## DEF1 RNA polymerase II degradation factor 1, Saccharomyces cerevisiae [P35732]

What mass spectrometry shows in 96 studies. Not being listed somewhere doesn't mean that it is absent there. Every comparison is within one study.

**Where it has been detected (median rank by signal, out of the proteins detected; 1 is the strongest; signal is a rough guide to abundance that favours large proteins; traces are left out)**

* colonies | rank 500 of 2500 (1 study)
* cultured cells | rank 550 of 3000 (85 studies, middle half 440 to 850)
* meiotic cells | rank 530 of 2600 (1 study)

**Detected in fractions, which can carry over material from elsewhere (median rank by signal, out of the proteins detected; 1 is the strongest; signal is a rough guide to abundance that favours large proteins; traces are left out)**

* cultured cells, crude membranes | rank 110 of 3500 (1 study)
* cultured cells, 78,000 g pellet | rank 250 of 2800 (1 study)
* cultured cells, 24,000 g pellet | rank 450 of 3400 (1 study)
* cultured cells, cytosol | rank 410 of 2600 (1 study)
* cultured cells, insoluble fraction | rank 550 of 3000 (2 studies, 520 to 580)
* cultured cells, soluble fraction | rank 570 of 2700 (1 study)
* cultured cells, 12,000 g pellet | rank 670 of 3600 (1 study)
* cultured cells, 1,000 g pellet | rank 900 of 3900 (1 study)
* cultured cells, nucleus | rank 960 of 3300 (1 study)
* cultured cells, chromatin | rank 1100 of 4000 (1 study)
* cultured cells, 3,000 g pellet | rank 1100 of 3900 (1 study)
* cultured cells, 6,000 g pellet | rank 1100 of 4000 (1 study)

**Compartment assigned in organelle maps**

* cytosol | yeast cells

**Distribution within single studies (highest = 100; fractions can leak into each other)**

* fractions of cultured cells: crude membranes 100, whole 52, ER membranes, Rtn1 immunoisolation 30, carbonate-washed membranes 6
* fractions of cultured cells: 78,000 g pellet 100, cytosol 64, 24,000 g pellet 49, 12,000 g pellet 35, down to 6,000 g pellet 23

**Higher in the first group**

* 42 °C for 30 min vs 25 °C — Saccharomyces cerevisiae cultures (total lysate) — 2.1x (n=3)
* prior heat shock vs no heat shock, 1 h glucose starvation — haploid Saccharomyces cerevisiae cells grown in SCD medium — 1.5x (n=4)
* 37 °C vs 23 °C in wild type — mitochondria isolated from Saccharomyces cerevisiae YPH499 cells — 1.8x (n=4)

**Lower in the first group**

* 37 °C for 30 min then recovery at 25 °C vs 25 °C — soluble fraction of Saccharomyces cerevisiae cultures — 2.1x (n=3)
* 42 °C for 30 min then recovery at 25 °C vs 25 °C — soluble fraction of Saccharomyces cerevisiae cultures — 1.9x (n=3)
* replicatively aged vs young cells, both under caloric restriction — whole-cell extracts of Saccharomyces cerevisiae cells sorted by replicative age — 3.9x (n=3)
* Hsf1 depletion with Msn2/Msn4 deletion vs wild type, at 37 °C for 60 min — Saccharomyces cerevisiae cells — 2.2x (n=3)
* Hsf1 depletion with Msn2/Msn4 deletion vs control strain, at 37 °C for 30 min — Saccharomyces cerevisiae anchor-away strain cells — 1.9x (n=3)
* ethanol vs glucose as carbon source, wild type — Saccharomyces cerevisiae cells — 1.9x (n=4)

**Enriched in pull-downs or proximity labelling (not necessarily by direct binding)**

* Lsm1-TAP pull-down vs total extract — TAP-tag purifications from Saccharomyces cerevisiae cells vs total protein extract of Saccharomyces cerevisiae cells — 66x (n=3)
* Lsm7-TAP pull-down vs total extract — TAP-tag purifications from Saccharomyces cerevisiae cells vs total protein extract of Saccharomyces cerevisiae cells — 35x (n=3)
* Pab1-TAP pull-down vs total extract — TAP-tag purifications from Saccharomyces cerevisiae cells vs total protein extract of Saccharomyces cerevisiae cells — 150x (n=3)
* Pat1-TAP pull-down vs total extract — TAP-tag purifications from Saccharomyces cerevisiae cells vs total protein extract of Saccharomyces cerevisiae cells — 56x (n=3)
* TurboID-V5-Rts3 vs TurboID-V5-Envy — streptavidin pull-downs from biotin-labelled Saccharomyces cerevisiae cells treated with rapamycin (200 ng/ml, 30 min) — 2.4x (n=3)

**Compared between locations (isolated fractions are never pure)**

* Elo3-isolated ER membranes vs whole cell lysate — Saccharomyces cerevisiae cells expressing Elo3 bait grown in SCD complete medium — 4.4x lower (n=3)
* Rtn1-isolated ER membranes vs whole cell lysate — Saccharomyces cerevisiae cells expressing Rtn1 bait grown in SCD complete medium — 4.5x lower (n=3)

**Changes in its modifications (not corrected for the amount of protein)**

* S108 phosphorylation (P35732): nitrogen starvation vs exponential growth, wild type — Saccharomyces cerevisiae wild-type cells grown in synthetic dextrose complete medium — 2.3x higher (n=6)
* S108 phosphorylation (P35732): starvation vs exponential growth — Saccharomyces cerevisiae BY4741 cells — 34x higher (n=2)
* S110 phosphorylation (P35732): starvation vs exponential growth — Saccharomyces cerevisiae BY4741 cells — 8.4x higher (n=2)
* S118 phosphorylation (P35732): nitrogen starvation vs exponential growth, wild type — Saccharomyces cerevisiae wild-type cells grown in synthetic dextrose complete medium — 2.1x higher (n=6)
* S226 phosphorylation (P35732): rapamycin for 1 h vs untreated, in npr1 deletion cells — Saccharomyces cerevisiae cells grown in synthetic dextrose complete medium — 1.8x higher (n=3)
* S235 phosphorylation (P35732): nitrogen starvation vs exponential growth, wild type — Saccharomyces cerevisiae wild-type cells grown in synthetic dextrose complete medium — 3.9x lower (n=6)
* S243 phosphorylation (P35732): starvation vs exponential growth — Saccharomyces cerevisiae BY4741 cells — 7.1x higher (n=2)
* S260 phosphorylation (P35732): rim15 deletion vs wild type, both treated with rapamycin for 1 h — Saccharomyces cerevisiae cells grown in synthetic dextrose complete medium — 2.1x lower (n=3)
* S260 phosphorylation (P35732): 8 days of starvation vs exponential growth, both untreated — Saccharomyces cerevisiae cells grown in SD medium — 4.9x higher (n=3)
* S260 phosphorylation (P35732): starvation vs exponential growth — Saccharomyces cerevisiae BY4741 cells — 1.7x higher (n=2)
* S273 phosphorylation (P35732): 8 days of starvation vs exponential growth, both untreated — Saccharomyces cerevisiae cells grown in SD medium — 5.3x higher (n=3)
* S273 phosphorylation (P35732): starvation vs exponential growth — Saccharomyces cerevisiae BY4741 cells — 1.7x lower (n=2)
* S646 phosphorylation (P35732): starvation vs exponential growth — Saccharomyces cerevisiae BY4741 cells — 3.3x lower (n=2)
* T249 phosphorylation (P35732): 8 days of starvation vs exponential growth, both untreated — Saccharomyces cerevisiae cells grown in SD medium — quantified only in day 8 untreated (n=3)
* T249 phosphorylation (P35732): nitrogen starvation vs exponential growth, wild type — Saccharomyces cerevisiae wild-type cells grown in synthetic dextrose complete medium — 2.5x lower (n=6)
* T258 phosphorylation (P35732): 8 days of starvation vs exponential growth, both untreated — Saccharomyces cerevisiae cells grown in SD medium — quantified only in day 8 untreated (n=3)
* T357 phosphorylation (P35732): nitrogen starvation vs exponential growth, wild type — Saccharomyces cerevisiae wild-type cells grown in synthetic dextrose complete medium — 3.4x lower (n=6)